**SLC25A3 (Solute carrier family 25 member 3), Sus scrofa**

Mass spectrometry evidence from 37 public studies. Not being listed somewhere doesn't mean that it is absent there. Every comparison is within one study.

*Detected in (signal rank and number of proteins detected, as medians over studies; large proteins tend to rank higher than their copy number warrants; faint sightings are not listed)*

- heart; rank 16 of 2400 (1 study)
- cecum; rank 51 of 3500 (1 study)
- heart left ventricle; rank 48 of 2400 (2 studies, 32 to 65)
- right ventricle; rank 78 of 5000 (1 study)
- caudate nucleus; rank 100 of 5100 (1 study)
- longissimus dorsi muscle; rank 120 of 5100 (1 study)
- left ventricle; rank 130 of 5000 (1 study)
- anterior pituitary cells; rank 150 of 6400 (1 study)
- left atrium; rank 140 of 5200 (1 study)
- IPEC-J2 cells; rank 88 of 2000 (1 study)
- right atrium; rank 140 of 5200 (1 study)
- lung; rank 140 of 4600 (1 study)
- IPEC-J2 cells (Sus scrofa with Salmonella enterica); rank 99 of 2100 (1 study)
- proximal colon; rank 140 of 3500 (1 study)
- glomerulus; rank 91 of 1400 (1 study)
- cerebral cortex; rank 180 of 4600 (1 study)
- pancreatic ductal organoids; rank 250 of 8300 (1 study)
- distal colon; rank 170 of 3200 (1 study)
- sperm; rank 120 of 1500 (2 studies, 73 to 160)
- skeletal muscle; rank 140 of 1900 (2 studies, 120 to 150)
- pituitary gland; rank 260 of 6400 (1 study)
- kidney; rank 200 of 3300 (1 study)
- sperm; rank 160 of 1700 (1 study)
- liver; rank 270 of 3700 (2 studies, 49 to 500)
- jejunum; rank 270 of 3500 (1 study)
- ileum; rank 270 of 3300 (1 study)
- granulosa cells; rank 310 of 3700 (2 studies, 140 to 480)
- heart; rank 210 of 1400 (1 study)
- vocal fold; rank 270 of 1600 (1 study)
- fermented sausage (Sus scrofa with Lactococcus lactis); rank 330 of 1900 (1 study)
- lung; rank 490 of 4200 (2 studies, 260 to 720)
- duodenum; rank 450 of 3500 (1 study)
- pancreas; rank 690 of 6500 (2 studies, 120 to 1300)
- peripheral blood mononuclear cells; rank 480 of 2800 (1 study)
- stomach fundus; rank 450 of 2400 (1 study)
- lung upper lobe; rank 510 of 2900 (1 study)
- lung lower lobe; rank 540 of 3200 (1 study)
- endometrium; rank 720 of 5100 (1 study)
- artery; rank 530 of 2100 (1 study)
- airway leukocytes; rank 630 of 2400 (1 study)
- stomach pylorus; rank 710 of 3000 (1 study)
- breast; rank 620 of 2200 (1 study)
- jejunum; rank 630 of 1300 (1 study)
- jejunum (Sus scrofa domesticus with Porcine epidemic diarrhea virus); rank 660 of 1300 (1 study)
- skeletal muscle; rank 530 of 780 (1 study)

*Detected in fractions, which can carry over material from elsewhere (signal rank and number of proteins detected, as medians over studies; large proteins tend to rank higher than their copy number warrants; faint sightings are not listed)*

- gastric parietal cells, stimulation-associated vesicles; rank 27 of 2400 (1 study)
- gastric parietal cells, tubulovesicles; rank 41 of 2400 (1 study)
- stomach, extracellular matrix; rank 71 of 560 (1 study)
- stomach, decellularized extracellular matrix; rank 120 of 660 (1 study)
- artery, decellularized extracellular matrix; rank 450 of 2400 (1 study)